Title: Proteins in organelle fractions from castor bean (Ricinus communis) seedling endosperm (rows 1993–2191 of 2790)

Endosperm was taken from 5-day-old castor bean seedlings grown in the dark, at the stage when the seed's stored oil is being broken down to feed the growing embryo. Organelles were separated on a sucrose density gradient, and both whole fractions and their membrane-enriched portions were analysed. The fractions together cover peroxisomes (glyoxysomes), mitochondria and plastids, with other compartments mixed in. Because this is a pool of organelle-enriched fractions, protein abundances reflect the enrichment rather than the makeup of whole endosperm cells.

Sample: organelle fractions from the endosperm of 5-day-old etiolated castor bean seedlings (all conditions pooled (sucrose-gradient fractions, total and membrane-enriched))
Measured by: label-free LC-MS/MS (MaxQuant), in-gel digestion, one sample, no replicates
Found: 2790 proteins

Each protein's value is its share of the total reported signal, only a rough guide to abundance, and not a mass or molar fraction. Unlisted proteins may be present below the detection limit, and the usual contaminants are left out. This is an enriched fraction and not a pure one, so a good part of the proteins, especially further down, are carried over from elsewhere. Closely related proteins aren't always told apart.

Pyrophosphate--fructose 6-phosphate 1-phosphotransferase subunit alpha (PFP-ALPHA) [B9R8U5]: 5.7 ppm; Atpase n2b, putative (RCOM_0924390) [B9RP63]: 5.7 ppm; Protein root UVB sensitive 1 (RCOM_0868190) [B9S1T9]: 5.7 ppm; Cytochrome P450, putative (RCOM_1508260) [B9RAS4]: 5.7 ppm; S-adenosylmethionine-dependent methyltransferase, putative (RCOM_1428930) [B9REU9]: 5.7 ppm; Lrr receptor-linked protein kinase, putative (RCOM_1176070) [B9RW50]: 5.6 ppm; GrpE protein homolog (RCOM_0845250) [B9SY85]: 5.6 ppm; beta-galactosidase (RCOM_1698960) [B9SAB1]: 5.6 ppm; acetate--CoA ligase (RCOM_1443610) [B9RGS6]: 5.6 ppm; N-acetylglucosaminylphosphatidylinositol deacetylase (RCOM_1185650) [B9SN63]: 5.6 ppm; pyruvate decarboxylase (RCOM_1014100) [B9S976]: 5.6 ppm.
Cytochrome P450, putative (RCOM_1517640) [B9SDG7]: 5.6 ppm; Phospholipid-transporting ATPase (RCOM_1618700) [B9RE61]: 5.6 ppm; PhoD-like phosphatase metallophosphatase domain-containing protein (RCOM_1602550) [B9R8W4]: 5.6 ppm; Transaldolase total2, putative (RCOM_0195970) [B9T2V8]: 5.5 ppm; Cytochrome P450, putative (RCOM_1478730) [B9SJ86]: 5.5 ppm; PLAT domain-containing protein (RCOM_1500900) [B9R9V6]: 5.5 ppm; NADPH--cytochrome P450 reductase (RCOM_1039620) [B9RJY0]: 5.5 ppm; Aluminum-activated malate transporter (RCOM_0149450) [B9T332]: 5.5 ppm; Non-specific lipid-transfer protein C, cotyledon-specific isoform (RCOM_0140180) [P10975]: 5.5 ppm; Cytochrome P450, putative (RCOM_1588520) [B9R743]: 5.5 ppm; 6-phosphogluconate dehydrogenase, decarboxylating (RCOM_1690020) [B9RCL8]: 5.4 ppm.
valine--tRNA ligase (RCOM_0013150) [B9SYX1]: 5.4 ppm; EXS domain-containing protein (RCOM_1550070) [B9RPQ7]: 5.4 ppm; Transitional endoplasmic reticulum ATPase, putative (RCOM_1509640) [B9RAY1]: 5.4 ppm; Catalytic, putative (RCOM_1720980) [B9S538]: 5.4 ppm; hydroxyisourate hydrolase (RCOM_0659660) [B9SKJ6]: 5.4 ppm; Uncharacterized protein (RCOM_0294980) [B9T439]: 5.3 ppm; Neutral alpha-glucosidase ab, putative (RCOM_0866510) [B9S1M1]: 5.3 ppm; Glycosyltransferase (RCOM_0256350) [B9T6L9]: 5.3 ppm; Protein binding protein, putative (RCOM_1711740) [B9SDU0]: 5.3 ppm; Transferase, transferring glycosyl groups, putative (RCOM_0919500) [B9RNP7]: 5.3 ppm; Acylamino-acid-releasing enzyme, putative (RCOM_1591880) [B9R7H7]: 5.3 ppm.
Transmembrane protein 245 (RCOM_0523330) [B9S9X9]: 5.3 ppm; GMP synthase, putative (RCOM_0449180) [B9T3D8]: 5.3 ppm; Dihydropteroate synthase, putative (RCOM_0689730) [B9S4E5]: 5.2 ppm; Uncharacterized protein (RCOM_1451930) [B9RG71]: 5.2 ppm; Methyltransferase (RCOM_0687220) [B9S456]: 5.2 ppm; S-acyltransferase (RCOM_0816850) [B9RX34]: 5.2 ppm; Protein translocase, putative (RCOM_0046390) [B9SSS0]: 5.2 ppm; Long-chain-alcohol oxidase (RCOM_1168730) [B9SS54]: 5.1 ppm; PCI domain-containing protein (RCOM_0802840) [B9RS44]: 5.1 ppm; Protein transport protein sec13, putative (RCOM_1491200) [B9RQG1]: 5.1 ppm; Lipoyl synthase, mitochondrial (LIP1) [B9RW49]: 5.1 ppm.
Mitochondrial import receptor subunit TOM6 (RCOM_0938650) [B9RZE6]: 5.1 ppm; Gibberellin receptor GID1, putative (RCOM_1498230) [B9R9J9]: 5.1 ppm; O-fucosyltransferase family protein (RCOM_0975840) [B9S5G7]: 5.1 ppm; Peptide transporter, putative (RCOM_0730410) [B9S358]: 5.1 ppm; Nucleoporin protein Ndc1-Nup (RCOM_0147060) [B9SQ62]: 5.1 ppm; Transferase, transferring glycosyl groups, putative (RCOM_1721370) [B9S556]: 5.1 ppm; Ormdl, putative (RCOM_0716170) [B9SBD8]: 5.1 ppm; Maltose transporter (RCOM_1517470) [B9SDG0]: 5.1 ppm; Fungal lipase-like domain-containing protein (RCOM_0318150) [B9T490]: 5.1 ppm; Ribokinase (RCOM_1715710) [B9SU49]: 5.1 ppm; RHOMBOID-like protein (RCOM_0314130) [B9T6X9]: 5 ppm.
beta-galactosidase (RCOM_1452500) [B9RGA7]: 5 ppm; Bifunctional purine biosynthesis protein, putative (RCOM_0503930) [B9SXJ1]: 5 ppm; Serine-threonine protein kinase, plant-type, putative (RCOM_1195380) [B9SQ64]: 5 ppm; Alpha-1,4 glucan phosphorylase (RCOM_0730590) [B9S366]: 5 ppm; Amino acid transporter, putative (RCOM_0866340) [B9S1L4]: 5 ppm; Beta-ureidopropionase, putative (RCOM_0449350) [B9T3E5]: 5 ppm; Zinc finger protein, putative (RCOM_0537180) [B9S6J2]: 5 ppm; Uncharacterized protein (RCOM_1442660) [B9RGQ1]: 5 ppm; Cytochrome P450, putative (RCOM_1699560) [B9SU81]: 5 ppm; Importin subunit alpha (RCOM_1348170) [B9RNI5]: 5 ppm; inositol-1,3,4-trisphosphate 5/6-kinase (RCOM_1269170) [B9SSZ4]: 5 ppm.
methionine--tRNA ligase (RCOM_0464530) [B9SR18]: 4.9 ppm; Purple acid phosphatase (RCOM_1453700) [B9RGF7]: 4.9 ppm; DUF8204 domain-containing protein (RCOM_0172950) [B9T6D8]: 4.9 ppm; Protein RFT1 homolog (RCOM_1500850) [B9R9V1]: 4.9 ppm; Sodium-bile acid cotransporter, putative (RCOM_1681430) [B9RBV8]: 4.9 ppm; Ras-related protein RABB1b (RCOM_1478360) [B9SJ79]: 4.9 ppm; Uncharacterized protein (RCOM_1446800) [B9RH34]: 4.9 ppm; Receptor-like serine/threonine-protein kinase (RCOM_1096940) [B9SFF2]: 4.9 ppm; dynamin GTPase (RCOM_0497350) [B9SPD8]: 4.9 ppm; Tetratricopeptide repeat protein 38 (RCOM_0698990) [B9S2E6]: 4.9 ppm; Complex 1 LYR protein domain-containing protein (RCOM_0174330) [B9SNA9]: 4.9 ppm.
Lipase (OBL2) [Q5S8F1]: 4.8 ppm; Triacylglycerol lipase, putative (RCOM_0463840) [B9T2A9]: 4.8 ppm; Serine endopeptidase degp2, putative (RCOM_1076350) [B9RLZ5]: 4.8 ppm; Fucosyltransferase (RCOM_0685080) [B9SLD1]: 4.8 ppm; PORR domain-containing protein (RCOM_0719440) [B9SBK3]: 4.8 ppm; 60S ribosomal protein L12, putative (RCOM_1356040) [B9S0L8]: 4.8 ppm; Uncharacterized protein (RCOM_1250910) [B9S8C9]: 4.8 ppm; Adenosylmethionine-8-amino-7-oxononanoate aminotransferase, putative (RCOM_1630580) [B9SJR4]: 4.8 ppm; Aspartate aminotransferase, putative (RCOM_0984440) [B9SSK3]: 4.8 ppm; ATNAP8, putative (RCOM_1497580) [B9R9H4]: 4.8 ppm; Carboxypeptidase (RCOM_0475920) [B9SCM6]: 4.8 ppm.
Eukaryotic translation initiation factor 3 subunit E (RCOM_0142860) [B9T351]: 4.8 ppm; Probable 6-phosphogluconolactonase (RCOM_1748130) [B9RWU6]: 4.8 ppm; phenylalanine--tRNA ligase (RCOM_1675140) [B9RBF3]: 4.8 ppm; Pectinesterase-2, putative (RCOM_1460660) [B9RU20]: 4.7 ppm; Kelch repeat-containing protein (RCOM_0640900) [B9S7E9]: 4.7 ppm; Mutt domain protein, putative (RCOM_0521880) [B9S9S4]: 4.7 ppm; SNRNP25 ubiquitin-like domain-containing protein (RCOM_0923760) [B9RP32]: 4.7 ppm; Obg-like ATPase 1 (RCOM_1576430) [B9RI48]: 4.7 ppm; Hydrolase, acting on ester bonds, putative (RCOM_1477980) [B9SJ71]: 4.7 ppm; Argininosuccinate lyase, putative (RCOM_1039580) [B9RJX6]: 4.7 ppm; Complex 1 LYR protein domain-containing protein (RCOM_1068300) [B9SD31]: 4.7 ppm.
Hydrolase, hydrolyzing O-glycosyl compounds, putative (RCOM_1162380) [B9SD66]: 4.7 ppm; Oxidoreductase, putative (RCOM_0297690) [B9SMA3]: 4.7 ppm; Aldo/keto reductase, putative (RCOM_1427590) [B9REP6]: 4.6 ppm; Chromosome region maintenance protein 1/exportin, putative (RCOM_1324510) [B9S1Z9]: 4.6 ppm; Stromal cell-derived factor 2, putative (RCOM_0921720) [B9RNW9]: 4.6 ppm; Uncharacterized protein (RCOM_0983280) [B9SZF5]: 4.6 ppm; Chitinase 1, putative (RCOM_1264000) [B9T3J2]: 4.6 ppm; ATP phosphoribosyltransferase (RCOM_1374510) [B9SSN5]: 4.6 ppm; Mitochondrial import inner membrane translocase subunit (RCOM_1314610) [B9RYX8]: 4.6 ppm; acylaminoacyl-peptidase (RCOM_0909450) [B9RTG2]: 4.6 ppm; Tyrosine--tRNA ligase (RCOM_1443770) [B9RGT2]: 4.6 ppm.
Mitochondrial carrier protein, putative (RCOM_0847690) [B9SL02]: 4.6 ppm; Auxin:hydrogen symporter, putative (RCOM_1090900) [B9SKS8]: 4.6 ppm; 3-ketoacyl-CoA synthase (RCOM_1594430) [B9R7V1]: 4.6 ppm; Stress-response A/B barrel domain-containing protein (RCOM_1045610) [B9RK16]: 4.6 ppm; Catalytic, putative (RCOM_1582190) [B9RIT1]: 4.5 ppm; Pentatricopeptide repeat-containing protein, putative (RCOM_0937540) [B9RZB6]: 4.5 ppm; Transferase, transferring glycosyl groups, putative (RCOM_1186280) [B9SN76]: 4.5 ppm; Hydroxypyruvate reductase, putative (RCOM_1112510) [B9T0F2]: 4.5 ppm; Thioredoxin f-type, putative (RCOM_1077810) [B9RM61]: 4.5 ppm; Protein transport protein Sec24C, putative (RCOM_1428540) [B9RET0]: 4.5 ppm; Protein CHAPERONE-LIKE PROTEIN OF POR1, chloroplastic (RCOM_1618790) [B9RE69]: 4.5 ppm.
PC-Esterase (RCOM_1604360) [B9SKR8]: 4.5 ppm; DNA binding protein, putative (RCOM_0012690) [B9SYW5]: 4.5 ppm; Methyltransferase (RCOM_1621000) [B9REF5]: 4.5 ppm; Cytochrome P450, putative (RCOM_1044930) [B9SBV3]: 4.5 ppm; Protein ALUMINUM SENSITIVE 3 (RCOM_0820260) [B9SGU7]: 4.5 ppm; Small ribosomal subunit protein mS33 (RCOM_1195940) [B9SQ69]: 4.5 ppm; Aspartate aminotransferase, putative (RCOM_0895620) [B9RUW7]: 4.5 ppm; Mitochondrial carrier protein, putative (RCOM_0149700) [B9T337]: 4.5 ppm; phosphoglucomutase (alpha-D-glucose-1,6-bisphosphate-dependent) (RCOM_0026140) [B9T3D2]: 4.5 ppm; non-specific serine/threonine protein kinase (RCOM_0482340) [B9SMX5]: 4.4 ppm; Phospho-2-dehydro-3-deoxyheptonate aldolase (RCOM_0121060) [B9SZ06]: 4.4 ppm.
Cinnamoyl-CoA reductase, putative (RCOM_1578400) [B9RIE4]: 4.4 ppm; DUF599 domain-containing protein (RCOM_0205190) [B9SPR9]: 4.4 ppm; C3H1-type domain-containing protein (RCOM_0544970) [B9STW1]: 4.4 ppm; Nucleoside transporter, putative (RCOM_1096470) [B9SFD5]: 4.4 ppm; Sugar transporter, putative (RCOM_1601940) [B9R8S3]: 4.4 ppm; Serine-threonine protein kinase, plant-type, putative (RCOM_0909430) [B9RTG0]: 4.4 ppm; Agmatine deiminase, putative (RCOM_1619080) [B9RE78]: 4.4 ppm; Ferulate-5-hydroxylase, putative (RCOM_0172730) [B9T6D6]: 4.4 ppm; arginine--tRNA ligase (RCOM_1049090) [B9RKG2]: 4.4 ppm; Alpha-1,3/1,6-mannosyltransferase ALG2 (RCOM_0611740) [B9SI01]: 4.3 ppm; Ras-related protein Rab7 (RCOM_0297010) [B9SM85]: 4.3 ppm.
Leucine-rich repeat transmembrane protein kinase, putative (RCOM_0633880) [B9S154]: 4.3 ppm; COBRA-like protein (RCOM_0917640) [B9SYD1]: 4.3 ppm; Eukaryotic translation initiation factor 3 subunit M (RCOM_0048870) [B9T5M0]: 4.3 ppm; Alpha-(1,6)-fucosyltransferase (RCOM_0609600) [B9S7L9]: 4.3 ppm; Glycosyltransferase family 92 protein RCOM_0530710 (RCOM_0530710) [B9SLR1]: 4.2 ppm; 26S proteasome non-ATPase regulatory subunit, putative (RCOM_1591310) [B9R7G0]: 4.2 ppm; Superoxide dismutase (RCOM_0475040) [B9SCK9]: 4.2 ppm; Endonuclease/exonuclease/phosphatase domain-containing protein (RCOM_1053860) [B9RK08]: 4.2 ppm; Nucleotide binding protein, putative (RCOM_1185030) [B9SPN4]: 4.2 ppm; Transmembrane protein 33 homolog (RCOM_0279400) [B9T5X1]: 4.2 ppm; Transmembrane BAX inhibitor motif-containing protein, putative (RCOM_0646030) [B9SFF7]: 4.2 ppm.
Endoplasmic reticulum transmembrane protein (RCOM_1719170) [B9S4Z8]: 4.2 ppm; Uncharacterized protein (RCOM_1344240) [B9RN73]: 4.2 ppm; CSC1-like protein At4g35870 (RCOM_0311080) [B9T723]: 4.1 ppm; Carboxypeptidase (RCOM_0843160) [B9SJ52]: 4.1 ppm; Monoglyceride lipase, putative (RCOM_1178320) [B9SAR9]: 4.1 ppm; Peptide deformylase (RCOM_0898810) [B9RV35]: 4.1 ppm; Carboxypeptidase B2, putative (RCOM_1600900) [B9R8M1]: 4.1 ppm; GDP-L-fucose synthase (RCOM_1282230) [B9SCY0]: 4.1 ppm; Calreticulin (RCOM_1077680) [B9RM48]: 4.1 ppm; Glycoside hydrolase family 3 N-terminal domain-containing protein (RCOM_1034150) [B9RJG8]: 4.1 ppm; beta-ketoacyl-[acyl-carrier-protein] synthase I (RCOM_0511130) [B9SSI1]: 4.1 ppm.
Sucrose-phosphate synthase (RCOM_0271410) [B9T123]: 4.1 ppm; UNC93-like protein 3 (RCOM_1202710) [B9SZC2]: 4.1 ppm; AMP dependent CoA ligase, putative (RCOM_1686390) [B9RC98]: 4.1 ppm; 60S acidic ribosomal protein P3, putative (RCOM_0440640) [B9SNZ6]: 4.1 ppm; Major allergen Pru ar, putative (RCOM_0683230) [B9RTC8]: 4.1 ppm; NADH:ubiquinone oxidoreductase intermediate-associated protein 30 domain-containing protein (RCOM_0683930) [B9ST57]: 4.1 ppm; Leukotriene A-4 hydrolase, putative (RCOM_1071200) [B9SD61]: 4 ppm; Phosphatidylglycerol/phosphatidylinositol transfer protein, putative (RCOM_0421550) [B9SDL0]: 4 ppm; Peptide-N4-(N-acetyl-beta-glucosaminyl)asparagine amidase A, putative (RCOM_0105720) [B9SEV0]: 4 ppm; CYP726A14 (RCOM_1574180) [B9RHW4]: 4 ppm; ATP binding protein, putative (RCOM_1496020) [B9R9B9]: 4 ppm.
4-alpha-glucanotransferase (RCOM_1271340) [B9SCF0]: 4 ppm; Methionine aminopeptidase (RCOM_1407230) [B9SC40]: 4 ppm; Hydrolase, hydrolyzing O-glycosyl compounds, putative (RCOM_1585070) [B9R6T2]: 3.9 ppm; Storage protein (RCOM_0034350) [B9SVB6]: 3.9 ppm; Transcriptional regulatory protein (RCOM_0799840) [B9RRY5]: 3.9 ppm; Uncharacterized protein (RCOM_0687390) [B9S471]: 3.9 ppm; 4-hydroxy-3-methylbut-2-enyl diphosphate reductase, putative (RCOM_0938310) [B9RZD3]: 3.9 ppm; Alpha/beta hydrolase, putative (RCOM_0690390) [B9S4I1]: 3.9 ppm; Phosphatase DCR2, putative (RCOM_1341610) [B9RMZ0]: 3.9 ppm; AtTam37 zinc finger domain-containing protein (RCOM_0590850) [B9SQI6]: 3.9 ppm; Rab-GAP TBC domain-containing protein (RCOM_1748470) [B9RWV0]: 3.9 ppm.
RanBP2-type domain-containing protein (RCOM_0844850) [B9SY75]: 3.9 ppm; Hydrolase, hydrolyzing O-glycosyl compounds, putative (RCOM_1001940) [B9RZV6]: 3.8 ppm; Embryogenesis-associated protein EMB8 (RCOM_0709070) [B9RR43]: 3.8 ppm; Class I chitinase, putative (RCOM_0872340) [B9S6S0]: 3.8 ppm; ATP-dependent Clp protease proteolytic subunit (RCOM_1681190) [B9RBU4]: 3.8 ppm; Importin beta-2, putative (RCOM_0977270) [B9S5J0]: 3.8 ppm; STS14 protein, putative (RCOM_0078270) [B9T2E3]: 3.8 ppm; Pectin acetylesterase (RCOM_1342620) [B9RN21]: 3.8 ppm; N-acetyl-gamma-glutamyl-phosphate reductase, putative (RCOM_0773980) [B9S765]: 3.8 ppm; Methyltransferase (RCOM_0160690) [B9T606]: 3.8 ppm; Triose phosphate/phosphate translocator, non-green plastid, chloroplast, putative (RCOM_0924370) [B9RP61]: 3.8 ppm.
Mitochondrial deoxynucleotide carrier, putative (RCOM_1573670) [B9RHU3]: 3.8 ppm.